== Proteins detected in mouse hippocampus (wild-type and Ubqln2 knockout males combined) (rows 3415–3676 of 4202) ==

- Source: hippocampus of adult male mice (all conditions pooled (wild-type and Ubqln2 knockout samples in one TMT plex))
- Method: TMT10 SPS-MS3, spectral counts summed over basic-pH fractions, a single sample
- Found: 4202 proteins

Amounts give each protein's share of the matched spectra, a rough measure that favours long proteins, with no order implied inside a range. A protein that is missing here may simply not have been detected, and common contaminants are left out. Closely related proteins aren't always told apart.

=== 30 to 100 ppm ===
{"gene_name": "1810009N02Rik", "protein_id": "Q9D927", "description": "Uncharacterized protein"}
{"gene_name": "Aasdhppt", "protein_id": "Q9CQF6", "description": "L-aminoadipate-semialdehyde dehydrogenase-phosphopantetheinyl transferase"}
{"gene_name": "Abca1", "protein_id": "P41233", "description": "Phospholipid-transporting ATPase ABCA1"}
{"gene_name": "Abca7", "protein_id": "Q91V24", "description": "ATP-binding cassette sub-family A member 7"}
{"gene_name": "Abcc8", "protein_id": "B2RUS7", "description": "ATP-binding cassette sub-family C member 8"}
{"gene_name": "Abhd14b", "protein_id": "Q8VCR7", "description": "Putative protein-lysine deacylase ABHD14B"}
{"gene_name": "Acy1", "protein_id": "Q99JW2", "description": "Aminoacylase-1"}
{"gene_name": "Adam17", "protein_id": "Q9Z0F8", "description": "Disintegrin and metalloproteinase domain-containing protein 17"}
{"gene_name": "Adcy8", "protein_id": "P97490", "description": "Adenylate cyclase type 8"}
{"gene_name": "Adi1", "protein_id": "Q99JT9", "description": "Acireductone dioxygenase"}
{"gene_name": "Adrm1", "protein_id": "Q9JKV1", "description": "Proteasomal ubiquitin receptor ADRM1"}
{"gene_name": "Ajap1", "protein_id": "A2ALI5", "description": "Adherens junction-associated protein 1"}
{"gene_name": "Akr1b10", "protein_id": "Q8BIV6", "description": "aldose reductase"}
{"gene_name": "Amt", "protein_id": "Q8CFA2", "description": "Aminomethyltransferase, mitochondrial"}
{"gene_name": "Anapc2", "protein_id": "Q8BZQ7", "description": "Anaphase-promoting complex subunit 2"}
{"gene_name": "Anapc4", "protein_id": "Q91W96", "description": "Anaphase-promoting complex subunit 4"}
{"gene_name": "Anapc5", "protein_id": "Q8BTZ4", "description": "Anaphase-promoting complex subunit 5"}
{"gene_name": "Anapc7", "protein_id": "Q9WVM3", "description": "Anaphase-promoting complex subunit 7"}
{"gene_name": "Ano10", "protein_id": "Q8BH79", "description": "Anoctamin-10"}
{"gene_name": "Anxa1", "protein_id": "P10107", "description": "Annexin A1"}
{"gene_name": "Ap3b1", "protein_id": "Q9Z1T1", "description": "AP-3 complex subunit beta-1"}
{"gene_name": "Apex1", "protein_id": "P28352", "description": "DNA repair nuclease/redox regulator APEX1"}
{"gene_name": "Apoa1", "protein_id": "Q00623", "description": "Apolipoprotein A-I"}
{"gene_name": "Arap2", "protein_id": "Q8BZ05", "description": "Arf-GAP with Rho-GAP domain, ANK repeat and PH domain-containing protein 2"}
{"gene_name": "Arhgap25", "protein_id": "Q8BYW1", "description": "Rho GTPase-activating protein 25"}
{"gene_name": "Armc10", "protein_id": "Q9D0L7", "description": "Armadillo repeat-containing protein 10"}
{"gene_name": "Arpp21", "protein_id": "Q9DCB4", "description": "cAMP-regulated phosphoprotein 21"}
{"gene_name": "Asb1", "protein_id": "Q9WV74", "description": "Ankyrin repeat and SOCS box protein 1"}
{"gene_name": "Atp11b", "protein_id": "Q6DFW5", "description": "Phospholipid-transporting ATPase IF"}
{"gene_name": "Atp6ap1", "protein_id": "Q9R1Q9", "description": "V-type proton ATPase subunit S1"}
{"gene_name": "Atp9b", "protein_id": "P98195", "description": "Probable phospholipid-transporting ATPase IIB"}
{"gene_name": "Atxn3", "protein_id": "Q9CVD2", "description": "Ataxin-3"}
{"gene_name": "Bccip", "protein_id": "Q9CWI3", "description": "BRCA2 and CDKN1A-interacting protein"}
{"gene_name": "Bicd1", "protein_id": "Q8BR07", "description": "Protein bicaudal D homolog 1"}
{"gene_name": "Bicd2", "protein_id": "Q921C5", "description": "Protein bicaudal D homolog 2"}
{"gene_name": "Brox", "protein_id": "Q8K2Q7", "description": "BRO1 domain-containing protein BROX"}
{"gene_name": "Cacng3", "protein_id": "Q9JJV5", "description": "Voltage-dependent calcium channel gamma-3 subunit"}
{"gene_name": "Caskin2", "protein_id": "Q8VHK1", "description": "Caskin-2"}
{"gene_name": "Cbx5", "protein_id": "Q61686", "description": "Chromobox protein homolog 5"}
{"gene_name": "Cc2d1b", "protein_id": "Q8BRN9", "description": "Coiled-coil and C2 domain-containing protein 1B"}
{"gene_name": "Ccdc85c", "protein_id": "E9Q6B2", "description": "Coiled-coil domain-containing protein 85C"}
{"gene_name": "Cd2ap", "protein_id": "Q9JLQ0", "description": "CD2-associated protein"}
{"gene_name": "Cd44", "protein_id": "P15379", "description": "CD44 antigen"}
{"gene_name": "Cdc37l1", "protein_id": "Q9CZP7", "description": "Hsp90 co-chaperone Cdc37-like 1"}
{"gene_name": "Cdh9", "protein_id": "P70407", "description": "Cadherin-9"}
{"gene_name": "Chordc1", "protein_id": "Q9D1P4", "description": "Cysteine and histidine-rich domain-containing protein 1"}
{"gene_name": "Clcn2", "protein_id": "Q9R0A1", "description": "Chloride channel protein 2"}
{"gene_name": "Cnnm4", "protein_id": "Q69ZF7", "description": "Metal transporter CNNM4"}
{"gene_name": "Cnpy2", "protein_id": "Q9QXT0", "description": "Protein canopy homolog 2"}
{"gene_name": "Cntn6", "protein_id": "Q9JMB8", "description": "Contactin-6"}
{"gene_name": "Coasy", "protein_id": "Q9DBL7", "description": "Bifunctional coenzyme A synthase"}
{"gene_name": "Cog2", "protein_id": "Q921L5", "description": "Conserved oligomeric Golgi complex subunit 2"}
{"gene_name": "Col1a1", "protein_id": "P11087", "description": "Collagen alpha-1(I) chain"}
{"gene_name": "Commd10", "protein_id": "Q8JZY2", "description": "COMM domain-containing protein 10"}
{"gene_name": "Cox19", "protein_id": "Q8K0C8", "description": "Cytochrome c oxidase assembly protein COX19"}
{"gene_name": "Cpeb4", "protein_id": "Q7TN98", "description": "Cytoplasmic polyadenylation element-binding protein 4"}
{"gene_name": "Cpped1", "protein_id": "Q8BFS6", "description": "Serine/threonine-protein phosphatase CPPED1"}
{"gene_name": "Crocc2", "protein_id": "F6XLV1", "description": "Ciliary rootlet coiled-coil protein 2"}
{"gene_name": "Csk", "protein_id": "P41241", "description": "Tyrosine-protein kinase CSK"}
{"gene_name": "Cth", "protein_id": "Q8VCN5", "description": "Cystathionine gamma-lyase"}
{"gene_name": "Cyp2d22", "protein_id": "Q91W87", "description": "Cytochrome P450"}
{"gene_name": "Dars2", "protein_id": "Q8BIP0", "description": "Aspartate--tRNA ligase, mitochondrial"}
{"gene_name": "Dcaf6", "protein_id": "Q9DC22", "description": "DDB1- and CUL4-associated factor 6"}
{"gene_name": "Ddc", "protein_id": "O88533", "description": "Aromatic-L-amino-acid decarboxylase"}
{"gene_name": "Dennd4b", "protein_id": "Q3U1Y4", "description": "DENN domain-containing protein 4B"}
{"gene_name": "Dffa", "protein_id": "O54786", "description": "DNA fragmentation factor subunit alpha"}
{"gene_name": "Dguok", "protein_id": "Q9QX60", "description": "Deoxyguanosine kinase, mitochondrial"}
{"gene_name": "Dis3", "protein_id": "Q9CSH3", "description": "Exosome complex exonuclease RRP44"}
{"gene_name": "Disp2", "protein_id": "Q8CIP5", "description": "Protein dispatched homolog 2"}
{"gene_name": "Dnajc19", "protein_id": "Q9CQV7", "description": "Mitochondrial import inner membrane translocase subunit TIM14"}
{"gene_name": "Doc2a", "protein_id": "Q7TNF0", "description": "Double C2-like domain-containing protein alpha"}
{"gene_name": "Doc2b", "protein_id": "P70169", "description": "Double C2-like domain-containing protein beta"}
{"gene_name": "Dzank1", "protein_id": "Q8C008", "description": "Double zinc ribbon and ankyrin repeat-containing protein 1"}
{"gene_name": "Echdc1", "protein_id": "Q9D9V3", "description": "Ethylmalonyl-CoA decarboxylase"}
{"gene_name": "Eef1e1", "protein_id": "Q9D1M4", "description": "Eukaryotic translation elongation factor 1 epsilon-1"}
{"gene_name": "Eef2k", "protein_id": "O08796", "description": "Eukaryotic elongation factor 2 kinase"}
{"gene_name": "Eloa", "protein_id": "Q8CB77", "description": "Elongin-A"}
{"gene_name": "Elp6", "protein_id": "Q8BK75", "description": "Elongator complex protein 6"}
{"gene_name": "Entpd2", "protein_id": "O55026", "description": "Ectonucleoside triphosphate diphosphohydrolase 2"}
{"gene_name": "Exd2", "protein_id": "Q8VEG4", "description": "Exonuclease 3'-5' domain-containing protein 2"}
{"gene_name": "Fam20b", "protein_id": "Q8VCS3", "description": "Glycosaminoglycan xylosylkinase"}
{"gene_name": "Fam217b", "protein_id": "A2AJW5", "description": "Family with sequence similarity 217, member B"}
{"gene_name": "Fam98c", "protein_id": "E9PYD1", "description": "Family with sequence similarity 98, member C"}
{"gene_name": "Fbxw5", "protein_id": "Q9QXW2", "description": "F-box/WD repeat-containing protein 5"}
{"gene_name": "Fez1", "protein_id": "Q8K0X8", "description": "Fasciculation and elongation protein zeta-1"}
{"gene_name": "Fibcd1", "protein_id": "A2AV25", "description": "Fibrinogen C domain-containing protein 1"}
{"gene_name": "Fip1l1", "protein_id": "Q9D824", "description": "Pre-mRNA 3'-end-processing factor FIP1"}
{"gene_name": "Fis1", "protein_id": "Q9CQ92", "description": "Mitochondrial fission 1 protein"}
{"gene_name": "Fryl", "protein_id": "F8VQ05", "description": "FRY like transcription coactivator"}
{"gene_name": "Fubp3", "protein_id": "Q3ULP9", "description": "K Homology domain-containing protein"}
{"gene_name": "Fyttd1", "protein_id": "Q91Z49", "description": "UAP56-interacting factor"}
{"gene_name": "Gadd45gip1", "protein_id": "Q9CR59", "description": "Large ribosomal subunit protein mL64"}
{"gene_name": "Gde1", "protein_id": "Q9JL56", "description": "Glycerophosphodiester phosphodiesterase 1"}
{"gene_name": "Gemin4", "protein_id": "Q8K1K1", "description": "Gem (Nuclear organelle) associated protein 4"}
{"gene_name": "Glmn", "protein_id": "Q8BZM1", "description": "Glomulin"}
{"gene_name": "Gnal", "protein_id": "Q8CGK7", "description": "Guanine nucleotide-binding protein G(olf) subunit alpha"}
{"gene_name": "Gpaa1", "protein_id": "Q9WTK3", "description": "GPI-anchor transamidase component GPAA1"}
{"gene_name": "Grip2", "protein_id": "G3XA20", "description": "Glutamate receptor interacting protein 2"}
{"gene_name": "Gspt2", "protein_id": "Q149F3", "description": "Eukaryotic peptide chain release factor GTP-binding subunit ERF3B"}
{"gene_name": "H1f10", "protein_id": "A0A991ENW0", "description": "H1.10 linker histone"}
{"gene_name": "Hacl1", "protein_id": "Q9QXE0", "description": "2-hydroxyacyl-CoA lyase 1"}
{"gene_name": "Haghl", "protein_id": "Q9DB32", "description": "Hydroxyacylglutathione hydrolase-like protein"}
{"gene_name": "Heph", "protein_id": "Q9Z0Z4", "description": "Hephaestin"}
{"gene_name": "Itfg1", "protein_id": "Q99KW9", "description": "T-cell immunomodulatory protein"}
{"gene_name": "Itm2b", "protein_id": "O89051", "description": "Integral membrane protein 2B"}
{"gene_name": "Itpkb", "protein_id": "B2RXC2", "description": "Kinase"}
{"gene_name": "Kcna2", "protein_id": "P63141", "description": "Potassium voltage-gated channel subfamily A member 2"}
{"gene_name": "Kif21b", "protein_id": "Q9QXL1", "description": "Kinesin-like protein KIF21B"}
{"gene_name": "Kifc3", "protein_id": "O35231", "description": "Kinesin-like protein KIFC3"}
{"gene_name": "Kin", "protein_id": "Q8K339", "description": "DNA/RNA-binding protein KIN17"}
{"gene_name": "Klhdc7a", "protein_id": "A2APT9", "description": "Kelch domain-containing protein 7A"}
{"gene_name": "Las1l", "protein_id": "A2BE28", "description": "Ribosomal biogenesis protein LAS1L"}
{"gene_name": "Lonp2", "protein_id": "Q9DBN5", "description": "Lon protease homolog 2, peroxisomal"}
{"gene_name": "Lrrc8b", "protein_id": "Q5DU41", "description": "Volume-regulated anion channel subunit LRRC8B"}
{"gene_name": "Man2b1", "protein_id": "O09159", "description": "Lysosomal alpha-mannosidase"}
{"gene_name": "Mboat2", "protein_id": "Q8R3I2", "description": "Membrane-bound glycerophospholipid O-acyltransferase 2"}
{"gene_name": "Mcm3ap", "protein_id": "Q9WUU9", "description": "Germinal-center associated nuclear protein"}
{"gene_name": "Mcur1", "protein_id": "Q9CXD6", "description": "Mitochondrial calcium uniporter regulator 1"}
{"gene_name": "Mdm1", "protein_id": "Q9D067", "description": "Nuclear protein MDM1"}
{"gene_name": "Mdp1", "protein_id": "Q9D967", "description": "Magnesium-dependent phosphatase 1"}
{"gene_name": "Mien1", "protein_id": "Q9CQ86", "description": "Migration and invasion enhancer 1"}
{"gene_name": "Mllt6", "protein_id": "B1AR10", "description": "Myeloid/lymphoid or mixed-lineage leukemia"}
{"gene_name": "Morf4l2", "protein_id": "Q9R0Q4", "description": "Mortality factor 4-like protein 2"}
{"gene_name": "Mrpl13", "protein_id": "Q9D1P0", "description": "Large ribosomal subunit protein uL13m"}
{"gene_name": "Mrpl32", "protein_id": "Q9DCI9", "description": "Large ribosomal subunit protein bL32m"}
{"gene_name": "Mrps22", "protein_id": "Q9CXW2", "description": "Small ribosomal subunit protein mS22"}
{"gene_name": "Mrps23", "protein_id": "Q8VE22", "description": "Small ribosomal subunit protein mS23"}
{"gene_name": "Mrps5", "protein_id": "Q99N87", "description": "Small ribosomal subunit protein uS5m"}
{"gene_name": "Mrtfa", "protein_id": "Q8K4J6", "description": "Myocardin-related transcription factor A"}
{"gene_name": "Mta3", "protein_id": "Q924K8", "description": "Metastasis-associated protein MTA3"}
{"gene_name": "Mtif3", "protein_id": "Q9CZD5", "description": "Translation initiation factor IF-3, mitochondrial"}
{"gene_name": "Mtpap", "protein_id": "Q9D0D3", "description": "Poly(A) RNA polymerase, mitochondrial"}
{"gene_name": "Mtres1", "protein_id": "Q9CQF4", "description": "Mitochondrial transcription rescue factor 1"}
{"gene_name": "Naa38", "protein_id": "Q9D2U5", "description": "N-alpha-acetyltransferase 38, NatC auxiliary subunit"}
{"gene_name": "Napepld", "protein_id": "Q8BH82", "description": "N-acyl-phosphatidylethanolamine-hydrolyzing phospholipase D"}
{"gene_name": "Nde1", "protein_id": "Q9CZA6", "description": "Nuclear distribution protein nudE homolog 1"}
{"gene_name": "Ndufaf7", "protein_id": "Q9CWG8", "description": "Protein arginine methyltransferase NDUFAF7, mitochondrial"}
{"gene_name": "Ndufb8", "protein_id": "Q9D6J5", "description": "NADH dehydrogenase [ubiquinone] 1 beta subcomplex subunit 8, mitochondrial"}
{"gene_name": "Ndufs4", "protein_id": "Q9CXZ1", "description": "NADH dehydrogenase [ubiquinone] iron-sulfur protein 4, mitochondrial"}
{"gene_name": "Nfic", "protein_id": "P70255", "description": "Nuclear factor 1 C-type"}
{"gene_name": "Nlgn4l", "protein_id": "B0F2B4", "description": "Neuroligin 4-like"}
{"gene_name": "Noc2l", "protein_id": "Q9WV70", "description": "Nucleolar complex protein 2 homolog"}
{"gene_name": "Nqo2", "protein_id": "Q9JI75", "description": "Ribosyldihydronicotinamide dehydrogenase [quinone]"}
{"gene_name": "Nrbf2", "protein_id": "Q8VCQ3", "description": "Nuclear receptor-binding factor 2"}
{"gene_name": "Nrip2", "protein_id": "Q9JHR9", "description": "Nuclear receptor-interacting protein 2"}
{"gene_name": "Nrip3", "protein_id": "Q9JJR9", "description": "Nuclear receptor-interacting protein 3"}
{"gene_name": "Nsmf", "protein_id": "Q99NF2", "description": "NMDA receptor synaptonuclear signaling and neuronal migration factor"}
{"gene_name": "Nubp1", "protein_id": "Q9R060", "description": "Cytosolic Fe-S cluster assembly factor NUBP1"}
{"gene_name": "Nup37", "protein_id": "Q9CWU9", "description": "Nucleoporin Nup37"}
{"gene_name": "Nup58", "protein_id": "Q8R332", "description": "Nucleoporin p58/p45"}
{"gene_name": "Ociad2", "protein_id": "Q9D8W7", "description": "OCIA domain-containing protein 2"}
{"gene_name": "Optn", "protein_id": "Q8K3K8", "description": "Optineurin"}
{"gene_name": "Osbpl3", "protein_id": "Q9DBS9", "description": "Oxysterol-binding protein-related protein 3"}
{"gene_name": "Osbpl9", "protein_id": "A2A8Z1", "description": "Oxysterol-binding protein-related protein 9"}
{"gene_name": "Otud4", "protein_id": "B2RRE7", "description": "OTU domain-containing protein 4"}
{"gene_name": "Paip1", "protein_id": "Q8VE62", "description": "Polyadenylate-binding protein-interacting protein 1"}
{"gene_name": "Pcbd2", "protein_id": "Q9CZL5", "description": "Pterin-4-alpha-carbinolamine dehydratase 2"}
{"gene_name": "Pcbp4", "protein_id": "P57724", "description": "Poly(rC)-binding protein 4"}
{"gene_name": "Phax", "protein_id": "Q9JJT9", "description": "Phosphorylated adapter RNA export protein"}
{"gene_name": "Phf6", "protein_id": "Q9D4J7", "description": "PHD finger protein 6"}
{"gene_name": "Phldb1", "protein_id": "Q6PDH0", "description": "Pleckstrin homology-like domain family B member 1"}
{"gene_name": "Phyh", "protein_id": "O35386", "description": "Phytanoyl-CoA dioxygenase, peroxisomal"}
{"gene_name": "Pin1", "protein_id": "Q9QUR7", "description": "Peptidyl-prolyl cis-trans isomerase NIMA-interacting 1"}
{"gene_name": "Plekhb1", "protein_id": "Q9QYE9", "description": "Pleckstrin homology domain-containing family B member 1"}
{"gene_name": "Pnma8b", "protein_id": "G3X9N3", "description": "PNMA family member 8B"}
{"gene_name": "Pom121", "protein_id": "Q8K3Z9", "description": "Nuclear envelope pore membrane protein POM 121"}
{"gene_name": "Ppdpf", "protein_id": "Q9CR37", "description": "Pancreatic progenitor cell differentiation and proliferation factor"}
{"gene_name": "Ppig", "protein_id": "A2AR02", "description": "Peptidyl-prolyl cis-trans isomerase G"}
{"gene_name": "Ppil2", "protein_id": "Q9D787", "description": "RING-type E3 ubiquitin-protein ligase PPIL2"}
{"gene_name": "Pqbp1", "protein_id": "Q91VJ5", "description": "Polyglutamine-binding protein 1"}
{"gene_name": "Preb", "protein_id": "Q9WUQ2", "description": "Guanine nucleotide-exchange factor SEC12"}
{"gene_name": "Prr12", "protein_id": "E9PYL2", "description": "Proline-rich protein 12"}
{"gene_name": "Psmg1", "protein_id": "Q9JK23", "description": "Proteasome assembly chaperone 1"}
{"gene_name": "Ptbp3", "protein_id": "Q8BHD7", "description": "Polypyrimidine tract-binding protein 3"}
{"gene_name": "Ptgds", "protein_id": "O09114", "description": "Prostaglandin-H2 D-isomerase"}
{"gene_name": "Ptpn4", "protein_id": "Q9WU22", "description": "Tyrosine-protein phosphatase non-receptor type 4"}
{"gene_name": "Ptprt", "protein_id": "Q99M80", "description": "Receptor-type tyrosine-protein phosphatase T"}
{"gene_name": "Ptrhd1", "protein_id": "D3Z4S3", "description": "Putative peptidyl-tRNA hydrolase PTRHD1"}
{"gene_name": "Pts", "protein_id": "Q9R1Z7", "description": "6-pyruvoyl tetrahydrobiopterin synthase"}
{"gene_name": "Pym1", "protein_id": "Q8CHP5", "description": "Partner of Y14 and mago"}
{"gene_name": "Qtrt1", "protein_id": "Q9JMA2", "description": "Queuine tRNA-ribosyltransferase catalytic subunit 1"}
{"gene_name": "Rab5c", "protein_id": "P35278", "description": "Ras-related protein Rab-5C"}
{"gene_name": "Ralyl", "protein_id": "Q8BTF8", "description": "RNA-binding Raly-like protein"}
{"gene_name": "Rasa2", "protein_id": "P58069", "description": "Ras GTPase-activating protein 2"}
{"gene_name": "Rbbp9", "protein_id": "O88851", "description": "Serine hydrolase RBBP9"}
{"gene_name": "Rbm27", "protein_id": "Q5SFM8", "description": "RNA-binding protein 27"}
{"gene_name": "Rc3h2", "protein_id": "P0C090", "description": "Roquin-2"}
{"gene_name": "Reep1", "protein_id": "Q8BGH4", "description": "Receptor expression-enhancing protein 1"}
{"gene_name": "Retreg3", "protein_id": "Q9CQV4", "description": "Reticulophagy regulator 3"}
{"gene_name": "Rgs17", "protein_id": "Q9QZB0", "description": "Regulator of G-protein signaling 17"}
{"gene_name": "Rimoc1", "protein_id": "Q8BR90", "description": "RAB7A-interacting MON1-CCZ1 complex subunit 1"}
{"gene_name": "Rlbp1", "protein_id": "Q9Z275", "description": "Retinaldehyde-binding protein 1"}
{"gene_name": "Safb2", "protein_id": "Q80YR5", "description": "Scaffold attachment factor B2"}
{"gene_name": "Sbf2", "protein_id": "E9PXF8", "description": "Myotubularin-related protein 13"}
{"gene_name": "Scaper", "protein_id": "F8VQ70", "description": "S phase cyclin A-associated protein in the ER"}
{"gene_name": "Scn1a", "protein_id": "A2APX8", "description": "Sodium channel protein type 1 subunit alpha"}
{"gene_name": "Sec63", "protein_id": "Q8VHE0", "description": "Translocation protein SEC63 homolog"}
{"gene_name": "Sgpp1", "protein_id": "Q9JI99", "description": "Sphingosine-1-phosphate phosphatase 1"}
{"gene_name": "Sh3bp5", "protein_id": "Q9Z131", "description": "SH3 domain-binding protein 5"}
{"gene_name": "Sh3d19", "protein_id": "Q91X43", "description": "SH3 domain-containing protein 19"}
{"gene_name": "Shd", "protein_id": "O88834", "description": "SH2 domain-containing adapter protein D"}
{"gene_name": "Skic8", "protein_id": "Q9ERF3", "description": "Superkiller complex protein 8"}
{"gene_name": "Slc14a1", "protein_id": "Q8VHL0", "description": "Urea transporter 1"}
{"gene_name": "Slc25a23", "protein_id": "Q6GQS1", "description": "Mitochondrial adenyl nucleotide antiporter SLC25A23"}
{"gene_name": "Slit2", "protein_id": "Q9R1B9", "description": "Slit homolog 2 protein"}
{"gene_name": "Slit3", "protein_id": "Q9WVB4", "description": "Slit homolog 3 protein"}
{"gene_name": "Smarcd3", "protein_id": "Q6P9Z1", "description": "SWI/SNF-related matrix-associated actin-dependent regulator of chromatin subfamily D member 3"}
{"gene_name": "Snx7", "protein_id": "Q9CY18", "description": "Sorting nexin-7"}
{"gene_name": "Sos2", "protein_id": "Q02384", "description": "Son of sevenless homolog 2"}
{"gene_name": "Sparc", "protein_id": "P07214", "description": "SPARC"}
{"gene_name": "Spata2", "protein_id": "Q8K004", "description": "Spermatogenesis-associated protein 2"}
{"gene_name": "Spata2l", "protein_id": "Q8BNN1", "description": "Spermatogenesis-associated protein 2-like protein"}
{"gene_name": "Sphk2", "protein_id": "Q9JIA7", "description": "Sphingosine kinase 2"}
{"gene_name": "Spry2", "protein_id": "Q9QXV8", "description": "Protein sprouty homolog 2"}
{"gene_name": "Srek1", "protein_id": "Q8BZX4", "description": "Splicing regulatory glutamine/lysine-rich protein 1"}
{"gene_name": "Stk11", "protein_id": "Q9WTK7", "description": "Serine/threonine-protein kinase STK11"}
{"gene_name": "Stmn3", "protein_id": "O70166", "description": "Stathmin-3"}
{"gene_name": "Stx5", "protein_id": "Q8K1E0", "description": "Syntaxin-5"}
{"gene_name": "Sv2c", "protein_id": "Q69ZS6", "description": "Synaptic vesicle glycoprotein 2C"}
{"gene_name": "Syne2", "protein_id": "Q6ZWQ0", "description": "Nesprin-2"}
{"gene_name": "Tagln2", "protein_id": "Q9WVA4", "description": "Transgelin-2"}
{"gene_name": "Tamalin", "protein_id": "Q9JJA9", "description": "General receptor for phosphoinositides 1-associated scaffold protein"}
{"gene_name": "Tbc1d22b", "protein_id": "Q80VE5", "description": "TBC1 domain family, member 22B"}
{"gene_name": "Tbcc", "protein_id": "Q8VCN9", "description": "Tubulin-specific chaperone C"}
{"gene_name": "Thg1l", "protein_id": "Q9CY52", "description": "Probable tRNA(His) guanylyltransferase"}
{"gene_name": "Timm10b", "protein_id": "Q9WV96", "description": "Mitochondrial import inner membrane translocase subunit Tim10 B"}
{"gene_name": "Tmcc3", "protein_id": "Q8R310", "description": "Transmembrane and coiled-coil domain protein 3"}
{"gene_name": "Tmem229a", "protein_id": "B9EJI9", "description": "Transmembrane protein 229A"}
{"gene_name": "Tmub1", "protein_id": "Q9JMG3", "description": "Transmembrane and ubiquitin-like domain-containing protein 1"}
{"gene_name": "Tmx1", "protein_id": "Q8VBT0", "description": "Thioredoxin-related transmembrane protein 1"}
{"gene_name": "Tnip1", "protein_id": "Q9WUU8", "description": "TNFAIP3-interacting protein 1"}
{"gene_name": "Tnxb", "protein_id": "A0A5F8MPH8", "description": "Tenascin XB"}
{"gene_name": "Toe1", "protein_id": "Q9D2E2", "description": "Target of EGR1 protein 1"}
{"gene_name": "Trak2", "protein_id": "Q8BZ57", "description": "Trafficking kinesin-binding protein 2"}
{"gene_name": "Trappc3", "protein_id": "O55013", "description": "Trafficking protein particle complex subunit 3"}
{"gene_name": "Trim35", "protein_id": "Q8C006", "description": "E3 ubiquitin-protein ligase TRIM35"}
{"gene_name": "Trip4", "protein_id": "Q9QXN3", "description": "Activating signal cointegrator 1"}
{"gene_name": "Trpv2", "protein_id": "Q9WTR1", "description": "Transient receptor potential cation channel subfamily V member 2"}
{"gene_name": "Ttc27", "protein_id": "Q8CD92", "description": "Tetratricopeptide repeat protein 27"}
{"gene_name": "Txndc12", "protein_id": "Q9CQU0", "description": "Thioredoxin domain-containing protein 12"}
{"gene_name": "Ubxn4", "protein_id": "Q8VCH8", "description": "UBX domain-containing protein 4"}
{"gene_name": "Unc119", "protein_id": "Q9Z2R6", "description": "Protein unc-119 homolog A"}
{"gene_name": "Use1", "protein_id": "Q9CQ56", "description": "Vesicle transport protein USE1"}
{"gene_name": "Vav3", "protein_id": "Q9R0C8", "description": "Guanine nucleotide exchange factor VAV3"}
{"gene_name": "Vps16", "protein_id": "Q920Q4", "description": "Vacuolar protein sorting-associated protein 16 homolog"}
{"gene_name": "Vti1a", "protein_id": "O89116", "description": "Vesicle transport through interaction with t-SNAREs homolog 1A"}
{"gene_name": "Washc1", "protein_id": "Q8VDD8", "description": "WASH complex subunit 1"}
{"gene_name": "Wdr12", "protein_id": "Q9JJA4", "description": "Ribosome biogenesis protein WDR12"}
{"gene_name": "Wdr17", "protein_id": "E9Q271", "description": "WD repeat domain 17"}
{"gene_name": "Wdr35", "protein_id": "Q8BND3", "description": "WD repeat-containing protein 35"}
{"gene_name": "Wdr54", "protein_id": "Q9R0D8", "description": "WD repeat-containing protein 54"}
{"gene_name": "Wdr77", "protein_id": "Q99J09", "description": "Methylosome protein WDR77"}
{"gene_name": "Wwp1", "protein_id": "Q8BZZ3", "description": "NEDD4-like E3 ubiquitin-protein ligase WWP1"}
{"gene_name": "Xrcc6", "protein_id": "P23475", "description": "X-ray repair cross-complementing protein 6"}
{"gene_name": "Yjefn3", "protein_id": "F6W8I0", "description": "YjeF N-terminal domain-containing protein 3"}
{"gene_name": "Zc3h14", "protein_id": "Q8BJ05", "description": "Zinc finger CCCH domain-containing protein 14"}
{"gene_name": "Zdhhc5", "protein_id": "Q8VDZ4", "description": "Palmitoyltransferase ZDHHC5"}
{"gene_name": "Zhx3", "protein_id": "Q8C0Q2", "description": "Zinc fingers and homeoboxes protein 3"}
{"gene_name": "Zmym2", "protein_id": "Q9CU65", "description": "Zinc finger MYM-type protein 2"}
{"gene_name": "Zmym4", "protein_id": "A2A791", "description": "Zinc finger MYM-type protein 4"}
{"gene_name": "Zscan18", "protein_id": "E9PUD6", "description": "Zinc finger and SCAN domain containing 18"}
{"gene_name": "Zwint", "protein_id": "Q9CQU5", "description": "Outer kinetochore KNL1 complex subunit ZWINT"}